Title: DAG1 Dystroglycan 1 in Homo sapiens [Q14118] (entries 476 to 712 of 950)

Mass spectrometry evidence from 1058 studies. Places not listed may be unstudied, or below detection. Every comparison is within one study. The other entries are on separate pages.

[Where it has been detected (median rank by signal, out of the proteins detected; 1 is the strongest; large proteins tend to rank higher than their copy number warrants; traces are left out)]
  OVSAHO cells	no. 3400 of 5000 (1 study)
  iPSC-derived midbrain progenitor cells	no. 3900 of 6700 (1 study)
  Jurkat cells	no. 4300 of 8100 (4 studies, 3800 to 4900)
  K562 cells	no. 3700 of 5800 (5 studies, 2800 to 4700)
  LS180 cells	no. 5100 of 11000 (1 study)
  MD55A3 cells	no. 4300 of 7700 (1 study)
  HPAC cells	no. 3800 of 6100 (1 study)
  jejunal mucosa	no. 3900 of 6400 (1 study)
  MV4-11 cells	no. 4100 of 7000 (4 studies, 1400 to 4900)
  U-87 MG cells	no. 4400 of 7900 (2 studies, 3800 to 5000)
  renal proximal tubular epithelial cells (Homo sapiens with BK polyomavirus)	no. 4300 of 7500 (1 study)
  H1299 cells	no. 4300 of 7500 (2 studies, 3800 to 4900)
  cervical squamous cell carcinoma cells	no. 4000 of 6300 (1 study)
  VL-17A cells	no. 4000 of 6100 (1 study)
  renal proximal tubular epithelial cells	no. 4400 of 7500 (1 study)
  urothelial cells	no. 4400 of 7500 (1 study)
  AsPC-1 cells	no. 4200 of 6700 (1 study)
  K029A cells	no. 4200 of 6600 (1 study)
  HaCaT cells (Homo sapiens with Human alphaherpesvirus 1)	no. 3900 of 5800 (1 study)
  urothelial cells (Homo sapiens with BK polyomavirus)	no. 4400 of 7500 (1 study)
  SW620 cells	no. 4200 of 6800 (3 studies, 3900 to 4500)
  AML cells	no. 4200 of 6600 (1 study)
  skin organoid epidermis	no. 4400 of 7100 (1 study)
  vertebra	no. 4000 of 5700 (1 study)
  HMC3 cells	no. 4800 of 8100 (2 studies, 4200 to 5400)
  2-cell embryo	no. 4200 of 6100 (1 study)
  LPS141 cells	no. 4500 of 6600 (1 study)
  articular chondrocytes	no. 4800 of 7200 (1 study)
  kidney tubular epithelial cells	no. 5500 of 9200 (1 study)
  CD4+ T cells	no. 5000 of 7700 (1 study)
  QBI-293 cells	no. 4800 of 7000 (1 study)
  Flp-In 293 cells	no. 5200 of 7700 (1 study)
  SW1463 cells	no. 5500 of 8600 (1 study)
  KBM-7 cells	no. 5200 of 7500 (1 study)
  PSN1 cells	no. 5800 of 8900 (1 study)
  MM.1S cells	no. 5700 of 8300 (1 study)
  iPSC-derived dopaminergic neurons	no. 6000 of 8800 (1 study)
  lymphoma cell lines	no. 6300 of 9100 (1 study)
  iPSC-derived macrophages	no. 6400 of 9100 (1 study)

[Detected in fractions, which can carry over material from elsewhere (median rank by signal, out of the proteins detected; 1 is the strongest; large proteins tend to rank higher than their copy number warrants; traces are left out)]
  colorectal cancer organoids, culture medium	no. 24 of 3700 (1 study)
  PANC-1 cells, cell surface	no. 23 of 1400 (1 study)
  NB-19 cells, culture medium	no. 19 of 750 (1 study)
  Man-13 embryonic stem cells, culture medium	no. 35 of 2300 (1 study)
  iPSC-derived astrocytes, culture medium	no. 44 of 3100 (1 study)
  MIA PaCa-2 cells, cell surface	no. 32 of 1300 (1 study)
  Kelly cells, culture medium	no. 23 of 690 (1 study)
  pancreatic stellate cells, cell surface	no. 45 of 1800 (1 study)
  LS1034 cells, culture medium	no. 82 of 5700 (1 study)
  OVCAR-8 cells, cell surface	no. 40 of 1300 (1 study)
  WI-26 fibroblasts, culture medium	no. 52 of 2000 (1 study)
  1411H cells, culture medium	no. 37 of 990 (1 study)
  T128 cells, cell surface	no. 65 of 2800 (1 study)
  induced pluripotent stem cells, culture medium	no. 51 of 1600 (1 study)
  PC-9 cells, culture medium	no. 15 of 110 (1 study)
  HEK293T cells, culture medium	no. 58 of 1600 (1 study)
  THP-1 cells, cell surface	no. 35 of 540 (1 study)
  HCT116 cells, culture medium	no. 76 of 2400 (2 studies, 35 to 120)
  pancreatic cancer cell lines, cell surface	no. 93 of 3600 (1 study)
  H1703 cells, culture medium	no. 53 of 1100 (1 study)
  HFFF-TERT fibroblasts, cell surface	no. 70 of 1900 (2 studies, 55 to 84)
  HF-TERT fibroblasts, cell surface (Homo sapiens with human cytomegalovirus)	no. 69 of 1700 (1 study)
  T-47D cells, extracellular vesicles	no. 44 of 690 (1 study)
  MHCC97L cells, culture medium	no. 56 of 1100 (1 study)
  SEM cells, cell surface	no. 83 of 2400 (1 study)
  HEK293 cells, culture medium	no. 76 of 1900 (2 studies, 67 to 84)
  MDA-MB-468 cells, culture medium	no. 87 of 2400 (1 study)
  LN-229 cells, culture medium	no. 25 of 200 (1 study)
  PANC-1 cells, culture medium	no. 72 of 1600 (3 studies, 7 to 120)
  TOM-1 cells, cell surface	no. 89 of 2300 (1 study)
  MIA PaCa-2 cells, culture medium	no. 96 of 2500 (3 studies, 15 to 140)
  MDA-MB-231 cells, culture medium	no. 110 of 2700 (3 studies, 99 to 180)
  HaCaT cells, cell surface	no. 76 of 1100 (1 study)
  amniotic fluid, depleted of abundant proteins (Homo sapiens with Human cytomegalovirus)	no. 72 of 960 (1 study)
  BV-173 cells, cell surface	no. 120 of 2500 (1 study)
  B-ALL cell lines, cell surface	no. 68 of 750 (1 study)
  plasma cells, cell surface	no. 150 of 3500 (1 study)
  SUP-B15 cells, cell surface	no. 130 of 2300 (1 study)
  breast cancer cell lines, culture medium	no. 100 of 1500 (1 study)
  colorectal cancer cell lines, culture medium	no. 180 of 4100 (1 study)
  A549 cells, culture medium	no. 100 of 1400 (3 studies, 54 to 160)
  JEG-3 cells, extracellular vesicles (Homo sapiens with Zika virus)	no. 120 of 1600 (1 study)
  lung cancer cell lines, culture medium	no. 180 of 4100 (1 study)
  MDA-MB-231 cells, cell surface	no. 38 of 170 (1 study)
  HEK293T cells, lysosomes	no. 150 of 2600 (1 study)
  myotubes, culture medium	no. 150 of 2500 (1 study)
  RS4;11 cells, cell surface	no. 150 of 2600 (1 study)
  keratinocytes, culture medium	no. 110 of 1400 (2 studies, 79 to 150)
  H1975 cells, culture medium	no. 92 of 920 (2 studies, 50 to 140)
  BxPC-3 cells, culture medium	no. 160 of 2600 (1 study)
  myeloma cell lines, cell surface	no. 91 of 850 (1 study)
  REH cells, cell surface	no. 160 of 2300 (1 study)
  RPMI 8226 cells, cell surface	no. 180 of 2900 (2 studies, 140 to 210)
  fibroblasts, culture medium	no. 67 of 400 (1 study)
  A431 cells, culture medium	no. 120 of 1100 (1 study)
  SUIT-2 cells, culture medium	no. 150 of 1900 (1 study)
  pancreatic cancer cell lines, culture medium	no. 200 of 2900 (2 studies, 170 to 220)
  BEL-1 cells, cell surface	no. 170 of 2300 (1 study)
  U251 cells, culture medium	no. 52 of 200 (1 study)
  KOPN-8 cells, cell surface	no. 170 of 2100 (1 study)
  A549 cells, early endosomes (Homo sapiens with Influenza A virus)	no. 320 of 7400 (1 study)
  HNSCC cell lines, culture medium	no. 210 of 3000 (1 study)
  BJAB cells, cell surface	no. 120 of 940 (1 study)
  cancer-associated fibroblasts, culture medium	no. 250 of 4100 (1 study)
  RKO cells, culture medium	no. 190 of 2200 (1 study)
  pancreatic ductal adenocarcinoma cells, secretome	no. 220 of 3100 (1 study)
  LN-18 cells, culture medium	no. 91 of 510 (1 study)
  cerebral cortex, microvessels	no. 310 of 6100 (1 study)
  H522 cells, culture medium	no. 140 of 1300 (1 study)
  HCC4011 cells, culture medium	no. 120 of 850 (1 study)
  JEG-3 cells, extracellular vesicles	no. 160 of 1600 (1 study)
  COLO 205 cells, culture medium	no. 190 of 2200 (1 study)
  cerebrospinal fluid, depleted of abundant proteins	no. 110 of 750 (3 studies, 110 to 150)
  SW1573 cells, culture medium	no. 130 of 970 (1 study)
  SW480 cells, culture medium	no. 260 of 3700 (2 studies)
  SH-SY5Y cells, cell surface	no. 210 of 2300 (1 study)
  stem cells from human exfoliated deciduous teeth, culture medium	no. 210 of 2100 (1 study)
  RPE-1 cells, culture medium	no. 98 of 410 (1 study)
  HaCaT cells, culture medium	no. 160 of 1100 (3 studies, 83 to 210)
  Caco-2 cells, culture medium	no. 230 of 2200 (1 study)
  nasal epithelial cells, mucus	no. 310 of 4000 (1 study)
  HT-29 cells, culture medium	no. 230 of 2200 (1 study)
  DiFi cells, supermeres	no. 170 of 1100 (2 studies, 160 to 170)
  N/TERT keratinocytes, culture medium	no. 140 of 740 (1 study)
  bone marrow mesenchymal stromal cells, culture medium	no. 240 of 1900 (1 study)
  NCI-H2081 cells, culture medium	no. 200 of 1400 (1 study)
  iPSC-derived cardiomyocytes, culture medium	no. 210 of 1500 (1 study)
  cerebrospinal fluid, bead-enriched fraction	no. 160 of 880 (1 study)
  HCC4006 cells, culture medium	no. 160 of 850 (1 study)
  HCC4018 cells, culture medium	no. 220 of 1500 (1 study)
  urine, extracellular vesicles	no. 300 of 2700 (3 studies, 95 to 740)
  L363 cells, cell surface	no. 320 of 3000 (1 study)
  aqueous humor, depleted of abundant proteins	no. 140 of 530 (1 study)
  HepG2 cells, culture medium	no. 200 of 1100 (1 study)
  AMO-1 cells, cell surface	no. 310 of 2600 (3 studies, 300 to 440)
  N/TERT keratinocytes, cell surface	no. 320 of 2800 (1 study)
  HS-5 cells, culture medium	no. 260 of 1900 (1 study)
  AsPC-1 cells, culture medium	no. 220 of 1300 (1 study)
  A549 cells, late endosomes (Homo sapiens with Influenza A virus)	no. 520 of 7200 (1 study)
  EBV B lymphoblastoid cells, cell surface	no. 340 of 2700 (1 study)
  bronchial epithelial cells, mucus	no. 400 of 4000 (1 study)
  dental pulp stem cells, culture medium	no. 310 of 2300 (1 study)
  adipose-derived stem cells, culture medium	no. 170 of 700 (1 study)
  ARH-77 cells, cell surface	no. 320 of 2500 (1 study)
  carotid atherosclerotic plaque, extracellular vesicles	no. 220 of 1100 (1 study)
  pancreatic stellate cells, culture medium	no. 220 of 1100 (1 study)
  H3255 cells, culture medium	no. 190 of 840 (1 study)
  HBEC34-KT cells, culture medium	no. 250 of 1400 (1 study)
  brain microvessels, microvessels	no. 270 of 1600 (1 study)
  KM12L4a cells, culture medium	no. 360 of 2700 (1 study)
  brain microvascular endothelial cells, culture medium	no. 280 of 1700 (1 study)
  cerebrospinal fluid, extracellular vesicles	no. 250 of 1300 (1 study)
  HUVEC, culture medium	no. 390 of 3100 (1 study)
  H2228 cells, culture medium	no. 260 of 1300 (1 study)
  iPSC-derived astrocytes, extracellular vesicles	no. 420 of 3600 (1 study)
  hippocampus, RIPA buffer extract	no. 460 of 4200 (1 study)
  glioblastoma cells, culture medium	no. 350 of 2300 (2 studies, 170 to 530)
  iPSC-derived astrocytes, extracellular vesicles (Homo sapiens with JC polyomavirus)	no. 440 of 3600 (1 study)
  hippocampus, lysis buffer extract	no. 480 of 4300 (1 study)
  ASC52telo cells, extracellular vesicles	no. 450 of 3700 (1 study)
  MM.1S cells, cell surface	no. 410 of 2900 (1 study)
  adipocytes, culture medium	no. 300 of 1600 (1 study)
  mesenchymal stem cells, culture medium	no. 240 of 950 (1 study)
  MRC-5 cells, membranes	no. 430 of 2800 (1 study)
  HPDE cells, culture medium	no. 360 of 2000 (1 study)
  blood serum, depleted of abundant proteins	no. 270 of 1100 (1 study)
  aorta, heparin cation exchange peak	no. 370 of 1900 (1 study)
  myoblasts, membranes	no. 460 of 3000 (1 study)
  MCF-7 cells, extracellular vesicles	no. 380 of 2000 (1 study)
  ARPE-19 cells, early endosomes	no. 440 of 2600 (1 study)
  Ewing sarcoma xenograft tumors, plasma membrane (Homo sapiens with Mus musculus)	no. 380 of 1800 (1 study)
  MDA-MB-231 cells, extracellular vesicles	no. 310 of 1200 (2 studies, 270 to 340)
  amniotic epithelial cells, culture medium	no. 270 of 890 (1 study)
  HCT116 cells, extracellular vesicles	no. 390 of 1800 (1 study)
  mesenchymal stromal cells, extracellular vesicles	no. 420 of 2200 (1 study)
  fibroblasts, mitochondria	no. 450 of 2300 (1 study)
  ARPE-19 cells, extracellular vesicles	no. 400 of 1700 (1 study)
  aorta, anion exchange late peak	no. 390 of 1700 (1 study)
  blood plasma, depleted of abundant proteins	no. 460 of 1900 (4 studies, 240 to 720)
  Huh7 cells, cytoplasm	no. 820 of 5700 (1 study)
  LoVo cells, culture medium	no. 510 of 2100 (1 study)
  rhabdomyosarcoma cells, membranes	no. 780 of 4500 (1 study)
  lung adenocarcinoma cell lines, membranes	no. 560 of 2200 (1 study)
  metastatic melanoma tissue, extracellular vesicles	no. 930 of 6000 (1 study)
  vascular smooth muscle cells, extracellular vesicles	no. 750 of 3900 (1 study)
  white matter, extracellular vesicles	no. 720 of 3500 (1 study)
  HEK293T cells, extracellular vesicles	no. 570 of 2100 (3 studies, 160 to 580)
  HIPEC cells, extracellular vesicles	no. 600 of 2200 (1 study)
  aorta, whole extract	no. 560 of 2000 (1 study)
  COLO 205 cells, extracellular vesicles	no. 620 of 2100 (1 study)
  HT-29 cells, extracellular vesicles	no. 660 of 2300 (1 study)
  RPE1 cells, DNA-protein cross-links	no. 650 of 2200 (1 study)
  SK-BR-3 cells, membranes	no. 700 of 2500 (1 study)
  U2OS cells, mitochondrial membranes	no. 900 of 3600 (1 study)
  NB-EBC1 cells, plasma membrane	no. 1100 of 5000 (1 study)
  HEK293T cells, REEP5-positive ER membrane vesicles	no. 1000 of 3700 (1 study)
  HCT116 cells, membranes	no. 1000 of 3800 (1 study)
  glioblastoma cells, mitochondria-associated membranes	no. 1500 of 7500 (1 study)
  HEK293 cells, mitochondria	no. 1500 of 6900 (3 studies, 930 to 1800)
  PC-3 cells, membranes	no. 1200 of 4600 (1 study)
  SH-SY5Y cells, plasma membrane	no. 1300 of 4600 (1 study)
  NBL-S cells, plasma membrane	no. 1400 of 4800 (1 study)
  fibroblasts, nucleus (Homo sapiens with Murine respirovirus)	no. 1700 of 6600 (1 study)
  fibroblasts, nucleus	no. 1700 of 6600 (1 study)
  fibroblasts, organelles	no. 1700 of 6700 (1 study)
  fibroblasts, organelles (Homo sapiens with Murine respirovirus)	no. 1700 of 6700 (1 study)
  engineered vascular tissue, soluble extract	no. 2400 of 8100 (1 study)

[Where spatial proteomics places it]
  plasma membrane	U2OS cells, MRC-5 cells, fibroblasts, HFFF2 cells, liver, HEK293 cells, SGBS adipocytes, SGBS preadipocytes, iNeurons, CFBE41o- cells

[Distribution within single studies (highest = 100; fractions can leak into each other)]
  soft tissue cancer cell lines 100, endometrium cancer cell lines 84, central nervous system cancer cell lines 77, prostate cancer cell lines 77, down to haematopoietic and lymphoid cancer cell lines 19
  SK-BR-3 cells 100, BT-549 cells 78, HCC1954 cells 71, HCC1937 cells 68, down to HCC1569 cells 45
  CAL-51 cells 100, HCC1143 cells 89, T47D cells 81, MCF7 cells 62, down to MDA-MB-157 cells 43
  hepatocytes 100, hepatic stellate cells 45, liver sinusoidal endothelial cells 16, Kupffer cells 10
  induced pluripotent stem cells 100, HT-29 cells 51, RKO cells 36
  embryoid bodies 100, embryonic stem cells 56, foreskin fibroblasts 51
  TOM-1 cells cell surface 100, SEM cells cell surface 92, REH cells cell surface 45, BV-173 cells cell surface 41, down to EBV B lymphoblastoid cells cell surface 16
  RPMI-7951 cells 100, SK-MEL-3 cells 94, SH-4 cells 64, G-361 cells 53, down to SK-MEL-1 cells 32
  fractions of trophectoderm stem cells: extracellular vesicles 100
  HEK293T cells 100, CAL-33 cells 94, SK-N-AS cells 48, Jurkat cells 27
  white adipose tissue 100, adipocytes 89, stromal vascular fraction 30
  RPE1 cells 100, U2OS cells 86, HCT116 cells 58, HEK293T cells 51
  PH5CH hepatocytes 100, SNU-387 cells 78, Huh7 cells 65, Hep3B cells 64, down to PLC/PRF/5 cells 14
  PANC-1 cells 100, Panc 10.05 cells 85, SW1990 cells 47, HPAC cells 40, down to MIA PaCa-2 cells 26
  PH5CH-LTm cells 100, PH5CM-LTb1 cells 88, PH5CH cells 82, SNU-387 cells 64, down to PLC/PRF/5 cells 12
  GIN31 cells 100, GIN28 cells 27, astrocytes 23, GIN8 cells 21
  GIN31 cells membranes 100, GIN28 cells membranes 69, GIN8 cells membranes 41, astrocytes membranes 29
  A2780 cells 100, IGROV1 cells 46, OVSAHO cells 45, NIH:OVCAR-3 cells 40, down to JHOC-5 cells 20
  fractions of HEK293T cells: REEP5-positive ER membrane vesicles 100, microsomes 49, whole 37
  fractions of HEK293T cells: SEC61b-positive ER membrane vesicles 100, microsomes 60, whole 45
  fractions of aorta: anion exchange late peak 100, anion exchange early peak 77, whole extract 28
  fractions of aorta: heparin cation exchange peak 100, anion exchange late peak 71, whole extract 37

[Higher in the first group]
  22Rv1 prostate cancer cells vs benign RWPE-1 cells, both in MEM [human 22Rv1 prostate cancer cells vs human RWPE-1 benign prostate epithelial cells]: 1.5-fold (n=3)
  gemcitabine plus JNK-IN-8 vs gemcitabine alone [human A375 melanoma cells]: 1.6-fold (n=3)
  BRAF-inhibitor-resistant A375R vs parental A375, both DMSO-treated [BRAF-inhibitor-resistant human A375R melanoma cells selected with PLX4032 vs human A375 melanoma cells]: 1.7-fold (n=4)
  term vs second trimester gestation [extracellular vesicles isolated from human amniotic fluid]: 1.9-fold (n=6)
  EBV infection (7 days) vs uninfected [primary B cells isolated from human peripheral blood and cultured]: 2.1-fold (n=3)
  EBV infection (14 days) vs uninfected [primary B cells isolated from human peripheral blood and cultured]: 2.4-fold (n=3)
  EBV infection (28 days) vs uninfected [primary B cells isolated from human peripheral blood and cultured]: 2.3-fold (n=3)
  DZNep vs vehicle, mock-infected [primary normal human bronchial epithelial cells (NHBE) grown in culture]: 1.5-fold (n=6)